== Halofuginone versus untreated P. falciparum 3D7-infected red blood cells: metabolite changes ==

P. falciparum 3D7-infected human red blood cells were purified and treated for 2.5 hours with ten times the IC50 of halofuginone, then compared with untreated cells. Halofuginone inhibits the parasite's cytoplasmic prolyl-tRNA synthetase, which starves protein synthesis of charged tRNA-Pro.

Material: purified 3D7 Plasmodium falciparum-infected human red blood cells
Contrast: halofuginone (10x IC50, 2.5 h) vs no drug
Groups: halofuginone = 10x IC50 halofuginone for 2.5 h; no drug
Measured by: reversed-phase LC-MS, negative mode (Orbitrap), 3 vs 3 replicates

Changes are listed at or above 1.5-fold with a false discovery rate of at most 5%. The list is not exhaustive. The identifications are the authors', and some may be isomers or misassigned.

Of 132 compounds compared, 8 were higher and 21 lower in “halofuginone” than in “no drug”.

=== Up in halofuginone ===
CDP: 2.6x, 3/3 agree, q=4e-06
CMP: 2.2x, 3/3 agree, q=1e-05
dAMP: 2.1x, 3/3 agree, q=4e-05
dTDP: 2x, 3/3 agree, q=2e-05
UDP: 1.8x, 3/3 agree, q=2e-05
dTMP: 1.8x, 3/3 agree, q=0.0001
CTP: 1.7x, 3/3 agree, q=2e-05
Cytidine: 1.6x, 3/3 agree, q=0.0001

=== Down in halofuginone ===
Asp-Leu-His: 2.6x, 3/3 agree, q=2e-05
Pro-Glu-Glu-Lys: 2.5x, 3/3 agree, q=6e-06
Pro-Glu-Glu: 2.5x, 3/3 agree, q=4e-06
His-Val-Asp-Asp: 2.5x, 3/3 agree, q=4e-06
Val-Asp-Pro-Val-Asn-Phe: 2.4x, 3/3 agree, q=4e-05
PRPP: 2.4x, 3/3 agree, q=0.007
N-Acetylornithine: 2.3x, 3/3 agree, q=4e-05
N-Carbamoylaspartic acid: 2.3x, 3/3 agree, q=4e-06
Dihydroorotic acid: 2.2x, 3/3 agree, q=3e-05
Ser-Asp: 2.2x, 3/3 agree, q=1e-05
Pro-Val-Asn-Phe: 2.2x, 3/3 agree, q=2e-05
Val-Asp: 2x, 3/3 agree, q=0.0002
Leu-Asp: 2x, 3/3 agree, q=0.003
Asp-Leu-Ser: 2x, 3/3 agree, q=7e-06
2-Oxoglutaric acid: 1.9x, 3/3 agree, q=2e-05
Pro-Glu: 1.9x, 3/3 agree, q=4e-05
6-Phosphogluconic acid: 1.8x, 3/3 agree, q=1e-05
Pro-Asp: 1.7x, 3/3 agree, q=2e-05
CoA: 1.5x, 3/3 agree, q=0.005
cAMP: 1.5x, 3/3 agree, q=0.0006
Acetyllysine: 1.5x, 3/3 agree, q=0.01

Globin-derived peptides such as Pro-Glu-Glu, Asp-Leu-His and Val-Asp-Pro-Val-Asn-Phe fall about twofold, which may reflect less hemoglobin digestion by the parasite. The pyrimidine precursors N-carbamoylaspartate, dihydroorotate and PRPP also fall, while cytidine and uridine nucleotides (CMP, CDP, CTP, UDP) and some deoxynucleotides rise.